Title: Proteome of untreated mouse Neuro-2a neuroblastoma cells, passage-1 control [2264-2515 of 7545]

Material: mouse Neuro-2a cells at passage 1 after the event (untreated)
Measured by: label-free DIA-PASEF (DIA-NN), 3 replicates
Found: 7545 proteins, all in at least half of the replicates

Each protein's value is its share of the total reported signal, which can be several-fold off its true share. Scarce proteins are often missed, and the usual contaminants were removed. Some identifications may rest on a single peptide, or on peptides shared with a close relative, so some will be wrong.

Washc5 (WASH complex subunit 5): 80 ppm; Gosr1 (Golgi SNAP receptor complex member 1): 80 ppm; Acadsb (Short/branched chain specific acyl-CoA dehydrogenase, mitochondrial): 80 ppm; Cept1 (Choline/ethanolaminephosphotransferase 1): 80 ppm; Cstf1 (Cleavage stimulation factor subunit 1): 80 ppm; Man2b2 (Epididymis-specific alpha-mannosidase): 80 ppm; Bud31 (Protein BUD31 homolog): 80 ppm; Stbd1 (Starch-binding domain-containing protein 1): 80 ppm; Enah (Protein enabled homolog): 80 ppm; Aco1 (Cytoplasmic aconitate hydratase): 80 ppm; Gtf2f1 (General transcription factor IIF subunit 1): 80 ppm; Ufm1 (Ubiquitin-fold modifier 1): 80 ppm; Gsk3a/Gsk3b (Glycogen synthase kinase-3 alpha): 80 ppm; Eif4ebp1 (Eukaryotic translation initiation factor 4E-binding protein 1): 80 ppm; Tomm5 (Mitochondrial import receptor subunit TOM5 homolog): 80 ppm; Hexb (Beta-hexosaminidase subunit beta): 79 ppm; Ppil4 (Peptidyl-prolyl cis-trans isomerase-like 4): 79 ppm; Dag1 (Dystroglycan 1): 79 ppm; Pop1 (Processing of precursor 1, ribonuclease P/MRP family, (S. cerevisiae)): 79 ppm; Ogfod3 (2-oxoglutarate and iron-dependent oxygenase domain-containing protein 3): 79 ppm; Hspa14 (Heat shock 70 kDa protein 14): 79 ppm; Trappc9 (Trafficking protein particle complex subunit 9): 79 ppm; Pop7 (Ribonuclease P protein subunit p20): 79 ppm; Unc45a (Protein unc-45 homolog A): 79 ppm; Elp1 (Elongator complex protein 1): 79 ppm; Ahsa2 (Activator of 90 kDa heat shock protein ATPase homolog 2): 79 ppm; Tmem30a/Tmem30b (Cell cycle control protein 50A): 79 ppm; Use1 (Vesicle transport protein USE1): 79 ppm; Tnpo3 (Transportin-3): 79 ppm.
Ncam1 (Neural cell adhesion molecule 1): 79 ppm; Irf2bpl (Probable E3 ubiquitin-protein ligase IRF2BPL): 79 ppm; Ahcyl1 (S-adenosylhomocysteine hydrolase-like protein 1): 79 ppm; Pelo (Protein pelota homolog): 79 ppm; Zc3h11a (Zinc finger CCCH domain-containing protein 11A): 79 ppm; Exosc10 (Exosome complex component 10): 79 ppm; Elavl3 (ELAV-like protein 3): 79 ppm; Vps11 (Vacuolar protein sorting-associated protein 11 homolog): 78 ppm; Cndp2 (Cytosolic non-specific dipeptidase): 78 ppm; Rab3d (Ras-related protein Rab-3D): 78 ppm; Cemip2 (Cell surface hyaluronidase): 78 ppm; Ints6 (Integrator complex subunit 6): 78 ppm; Ube3c (Ubiquitin-protein ligase E3C): 78 ppm; Nkrf (NF-kappa-B-repressing factor): 78 ppm; Mettl15 (12S rRNA N(4)-cytidine methyltransferase METTL15): 78 ppm; Rbpjl/Rbpj (Recombining binding protein suppressor of hairless-like protein): 78 ppm; Pdzd4 (PDZ domain-containing protein 4): 78 ppm; Mgat4b (Alpha-1,3-mannosyl-glycoprotein 4-beta-N-acetylglucosaminyltransferase B): 78 ppm; Lsm4 (U6 snRNA-associated Sm-like protein LSm4): 78 ppm; Itsn1 (Intersectin-1): 78 ppm; Ddr2 (Discoidin domain-containing receptor 2): 78 ppm; Ebp (3-beta-hydroxysteroid-Delta(8),Delta(7)-isomerase): 78 ppm; Tbc1d15 (TBC1 domain family member 15): 78 ppm; Dhx36 (ATP-dependent DNA/RNA helicase DHX36): 78 ppm; Plch1 (1-phosphatidylinositol 4,5-bisphosphate phosphodiesterase eta-1): 78 ppm; Kif4 (Chromosome-associated kinesin KIF4): 78 ppm; Osbpl8 (Oxysterol-binding protein-related protein 8): 78 ppm; Exoc6b (Exocyst complex component 6B): 78 ppm; Ddx41 (Probable ATP-dependent RNA helicase DDX41): 78 ppm.
Xpr1 (Solute carrier family 53 member 1): 78 ppm; Ghdc (GH3 domain-containing protein): 77 ppm; Poglut1 (Protein O-glucosyltransferase 1): 77 ppm; Fdx1 (Adrenodoxin, mitochondrial): 77 ppm; Ssr2 (Translocon-associated protein subunit beta): 77 ppm; Chpf2 (Hexosyltransferase): 77 ppm; Elovl1 (Very long chain fatty acid elongase 1): 77 ppm; Cpt2 (Carnitine O-palmitoyltransferase 2, mitochondrial): 77 ppm; Erbin (Erbin): 77 ppm; Bptf (Bromodomain PHD finger transcription factor): 77 ppm; Odr4 (Protein odr-4 homolog): 77 ppm; Fhl3 (Four and a half LIM domains protein 3): 77 ppm; P3h1 (Prolyl 3-hydroxylase 1): 77 ppm; Gigyf2 (GRB10-interacting GYF protein 2): 77 ppm; Mycbp (c-Myc-binding protein): 77 ppm; Trim25 (E3 ubiquitin/ISG15 ligase TRIM25): 77 ppm; Rasa3 (Ras GTPase-activating protein 3): 77 ppm; Gtf2f2 (General transcription factor IIF subunit 2): 77 ppm; Nacad (NAC-alpha domain-containing protein 1): 77 ppm; Gm15093 (Predicted gene 15093): 77 ppm; Utp20 (Small subunit processome component 20 homolog): 77 ppm; Tlk2 (Serine/threonine-protein kinase tousled-like 2): 77 ppm; Sdad1 (Protein SDA1 homolog): 77 ppm; Polr2b (DNA-directed RNA polymerase II subunit RPB2): 77 ppm; Spats2 (Spermatogenesis-associated serine-rich protein 2): 77 ppm; Nfib (Nuclear factor 1 B-type): 77 ppm; Flii (Protein flightless-1 homolog): 77 ppm; Baiap2l1 (BAR/IMD domain-containing adapter protein 2-like 1): 77 ppm; Ckap2 (Cytoskeleton-associated protein 2): 77 ppm.
Naa20 (N-alpha-acetyltransferase 20): 77 ppm; Slc15a4 (Solute carrier family 15 member 4): 77 ppm; Pcyox1l (Prenylcysteine oxidase 1-like): 77 ppm; Ppat (Amidophosphoribosyltransferase): 77 ppm; Wdr33 (pre-mRNA 3' end processing protein WDR33): 76 ppm; Ctps1/Ctps2 (CTP synthase 1): 76 ppm; C1d (Nuclear nucleic acid-binding protein C1D): 76 ppm; Pcca (Propionyl-CoA carboxylase alpha chain, mitochondrial): 76 ppm; Tmem201 (Transmembrane protein 201): 76 ppm; Ciao1 (Probable cytosolic iron-sulfur protein assembly protein CIAO1): 76 ppm; Zmat2 (Zinc finger matrin-type protein 2): 76 ppm; Srp19 (Signal recognition particle 19 kDa protein): 76 ppm; Cetn2 (Centrin-2): 76 ppm; Eloa (Elongin-A): 76 ppm; Mtpap (Poly(A) RNA polymerase, mitochondrial): 76 ppm; Wdfy1 (WD repeat and FYVE domain-containing protein 1): 76 ppm; Coa7 (Cytochrome c oxidase assembly factor 7): 76 ppm; Pelp1 (Proline-, glutamic acid- and leucine-rich protein 1): 76 ppm; Noc3l (Nucleolar complex protein 3 homolog): 76 ppm; Tma16 (Translation machinery-associated protein 16): 76 ppm; Crat (Carnitine O-acetyltransferase): 76 ppm; Cyp20a1 (Cytochrome P450 20A1): 76 ppm; Tbrg4 (FAST kinase domain-containing protein 4): 76 ppm; Metap1 (Methionine aminopeptidase 1): 76 ppm; Gopc (Golgi-associated PDZ and coiled-coil motif-containing protein): 76 ppm; Fam91a1 (Protein FAM91A1): 76 ppm; Gatc (Glutamyl-tRNA(Gln) amidotransferase subunit C, mitochondrial): 75 ppm; Sbds (Ribosome maturation protein SBDS): 75 ppm; Rabgap1 (Rab GTPase-activating protein 1): 75 ppm.
Ncaph (Condensin complex subunit 2): 75 ppm; Sun2 (SUN domain-containing protein 2): 75 ppm; Ankrd31 (Ankyrin repeat domain-containing protein 31): 75 ppm; Fyttd1 (UAP56-interacting factor): 75 ppm; Sympk (Symplekin): 75 ppm; Cdc42bpb (Serine/threonine-protein kinase MRCK beta): 75 ppm; Commd10 (COMM domain-containing protein 10): 75 ppm; Lars2 (Probable leucine--tRNA ligase, mitochondrial): 75 ppm; Snap91 (Clathrin coat assembly protein AP180): 75 ppm; Tmod2 (Tropomodulin-2): 75 ppm; Dock4 (Dedicator of cytokinesis protein 4): 75 ppm; Pmm1 (Phosphomannomutase 1): 75 ppm; Mapk14 (Mitogen-activated protein kinase 14): 75 ppm; Bicd1/Bicd2 (Protein bicaudal D homolog 1): 75 ppm; Septin5 (Septin-5): 75 ppm; Hars2 (Histidine--tRNA ligase, mitochondrial): 75 ppm; Wrn (Bifunctional 3'-5' exonuclease/ATP-dependent helicase WRN): 74 ppm; Bacc1 (BPTF-associated chromatin complex component 1): 74 ppm; Mrpl37 (Large ribosomal subunit protein mL37): 74 ppm; Flot2 (Flotillin-2): 74 ppm; Nfs1 (Cysteine desulfurase): 74 ppm; Mtnap1 (Mitochondrial nucleoid-associated protein 1): 74 ppm; Eri1 (3'-5' exoribonuclease 1): 74 ppm; Tsnax (Translin-associated protein X): 74 ppm; Ttc33 (Tetratricopeptide repeat protein 33): 74 ppm; Col6a5 (Collagen alpha-5(VI) chain): 74 ppm; Mrps15 (Small ribosomal subunit protein uS15m): 74 ppm; Usp47 (Ubiquitin carboxyl-terminal hydrolase 47): 74 ppm; Noc4l (Nucleolar complex protein 4 homolog): 74 ppm.
Os9 (Protein OS-9): 74 ppm; Capns2/Capns1 (Calpain small subunit 2): 74 ppm; Abi1/Abi2 (Abl interactor 1): 74 ppm; Ehmt2 (Histone-lysine N-methyltransferase EHMT2): 74 ppm; Sfxn3 (Sideroflexin-3): 74 ppm; Swi5 (DNA repair protein SWI5 homolog): 74 ppm; Pacc1 (Proton-activated chloride channel): 74 ppm; Sec24b (Sec24-related gene family, member B (S. cerevisiae)): 74 ppm; Znf687 (Zinc finger protein 687): 74 ppm; Slc25a20 (Mitochondrial carnitine/acylcarnitine carrier protein): 74 ppm; Dnm2/Dnm3 (Dynamin-2): 74 ppm; Rbm4b (RNA-binding protein 4B): 74 ppm; Mrpl3 (Large ribosomal subunit protein uL3m): 74 ppm; Septin6 (Septin-6): 74 ppm; Abt1 (Activator of basal transcription 1): 73 ppm; Btbd2 (BTB (POZ) domain-containing 2): 73 ppm; Pds5a (Sister chromatid cohesion protein PDS5 homolog A): 73 ppm; Ssbp2 (Single-stranded DNA-binding protein 2): 73 ppm; Nfxl1 (Nuclear transcription factor, X-box-binding-like 1): 73 ppm; Plpbp (Pyridoxal phosphate homeostasis protein): 73 ppm; Bola2 (BolA-like protein 2): 73 ppm; Atl3 (Atlastin-3): 73 ppm; Sec23b (Protein transport protein Sec23B): 73 ppm; Ormdl1/Ormdl2 (ORM1-like protein 1): 73 ppm; Thoc7 (THO complex subunit 7 homolog): 73 ppm; Slc29a1 (Equilibrative nucleoside transporter 1): 73 ppm; Cd74 (H-2 class II histocompatibility antigen gamma chain): 73 ppm; Txndc15 (Thioredoxin domain-containing protein 15): 73 ppm; Mrpl44 (Large ribosomal subunit protein mL44): 73 ppm.
Iscu (Iron-sulfur cluster assembly enzyme ISCU): 73 ppm; Polrmt (DNA-directed RNA polymerase, mitochondrial): 73 ppm; Aldh6a1 (Methylmalonate-semialdehyde/malonate-semialdehyde dehydrogenase [acylating], mitochondrial): 73 ppm; Ddt (D-dopachrome decarboxylase): 73 ppm; Slc12a9 (Solute carrier family 12 member 9): 73 ppm; Eny2 (Transcription and mRNA export factor ENY2): 73 ppm; Ndufb9 (NADH dehydrogenase [ubiquinone] 1 beta subcomplex subunit 9): 73 ppm; Get4 (Golgi to ER traffic protein 4 homolog): 73 ppm; Supt6h (Transcription elongation factor SPT6): 73 ppm; Pttg1ip (Pituitary tumor-transforming gene 1 protein-interacting protein): 73 ppm; Septin8 (Septin-8): 73 ppm; Nsmce2 (E3 SUMO-protein ligase NSE2): 73 ppm; Tsg101 (Tumor susceptibility gene 101 protein): 72 ppm; Foxk1 (Forkhead box protein K1): 72 ppm; Polr2i (DNA-directed RNA polymerase II subunit RPB9): 72 ppm; Dhx30 (ATP-dependent RNA helicase DHX30): 72 ppm; Clpb (Mitochondrial disaggregase): 72 ppm; Drg2 (Developmentally-regulated GTP-binding protein 2): 72 ppm; Ndufs8 (NADH dehydrogenase [ubiquinone] iron-sulfur protein 8, mitochondrial): 72 ppm; Dohh (Deoxyhypusine hydroxylase): 72 ppm; Naglu (Alpha-N-acetylglucosaminidase): 72 ppm; Rwdd4 (RWD domain-containing protein 4): 72 ppm; Comtd1 (Catechol O-methyltransferase domain-containing protein 1): 72 ppm; Mrps12 (Small ribosomal subunit protein uS12m): 72 ppm; Ppp6r1 (Serine/threonine-protein phosphatase 6 regulatory subunit 1): 72 ppm; Pi4k2a (Phosphatidylinositol 4-kinase type 2-alpha): 72 ppm; Glod4 (Glyoxalase domain-containing protein 4): 72 ppm; Pus1 (Pseudouridylate synthase 1 homolog): 72 ppm; Bet1 (BET1 homolog): 72 ppm.
Capn5 (Calpain-5): 72 ppm; Pno1 (RNA-binding protein PNO1): 72 ppm; Myo1c (Unconventional myosin-Ic): 72 ppm; Pafah1b3 (Platelet-activating factor acetylhydrolase IB subunit alpha1): 72 ppm; Ykt6 (Synaptobrevin homolog YKT6): 72 ppm; Plxnb2 (Plexin-B2): 72 ppm; Pcbp4 (Poly(rC)-binding protein 4): 72 ppm; Bsdc1 (BSD domain-containing protein 1): 72 ppm; Hax1 (HCLS1-associated protein X-1): 72 ppm; Stk26/Stk24 (Serine/threonine-protein kinase 26): 71 ppm; Tma7 (Translation machinery-associated protein 7): 71 ppm; Nipsnap3b (Protein NipSnap homolog 3B): 71 ppm; Arl15 (ADP-ribosylation factor-like protein 15): 71 ppm; Tex264 (Testis-expressed protein 264 homolog): 71 ppm; Ap3m1 (AP-3 complex subunit mu-1): 71 ppm; Terf2ip (Telomeric repeat-binding factor 2-interacting protein 1): 71 ppm; Slc35f6 (Solute carrier family 35 member F6): 71 ppm; Carhsp1 (Calcium-regulated heat stable protein 1): 71 ppm; Snx8 (Sorting nexin-8): 71 ppm; Hpca/Hpcal1 (Neuron-specific calcium-binding protein hippocalcin): 71 ppm; Vps26b (Vacuolar protein sorting-associated protein 26B): 71 ppm; Jph4 (Junctophilin-4): 71 ppm; Arpin (Arpin): 71 ppm; Ncapd2 (Condensin complex subunit 1): 71 ppm; Anxa7 (Annexin A7): 71 ppm; Vps45 (Vacuolar protein sorting-associated protein 45): 71 ppm; Racgap1 (Rac GTPase-activating protein 1): 71 ppm; Ranbp3 (Ran-binding protein 3): 71 ppm; Sumo3 (Small ubiquitin-related modifier 3): 71 ppm.
Exosc2 (Exosome complex component RRP4): 71 ppm; Gfpt1 (Glutamine--fructose-6-phosphate aminotransferase [isomerizing] 1): 71 ppm; Sppl2a (Signal peptide peptidase-like 2A): 71 ppm; Hibch (3-hydroxyisobutyryl-CoA hydrolase, mitochondrial): 71 ppm; Tmem131 (Transmembrane protein 131): 71 ppm; Hip1 (Huntingtin-interacting protein 1): 71 ppm; Ppie (Peptidyl-prolyl cis-trans isomerase E): 70 ppm; Exosc7 (Exosome complex exonuclease RRP42): 70 ppm; Zfp36l2 (mRNA decay activator protein ZFP36L2): 70 ppm; Gfm2 (Ribosome-releasing factor 2, mitochondrial): 70 ppm; Akap13 (A-kinase anchor protein 13): 70 ppm; Dhrs7b (Dehydrogenase/reductase SDR family member 7B): 70 ppm; Aplp2 (Amyloid beta precursor like protein 2): 70 ppm; Gatad2b (Transcriptional repressor p66-beta): 70 ppm; Smg7 (Nonsense-mediated mRNA decay factor SMG7): 70 ppm; Hmgn3 (High mobility group nucleosome-binding domain-containing protein 3): 70 ppm; Ubxn1 (UBX domain-containing protein 1): 70 ppm; Slc7a3 (Cationic amino acid transporter 3): 70 ppm; Dync1li2 (Cytoplasmic dynein 1 light intermediate chain 2): 70 ppm; Ube2v1 (Ubiquitin-conjugating enzyme E2 variant 1): 70 ppm.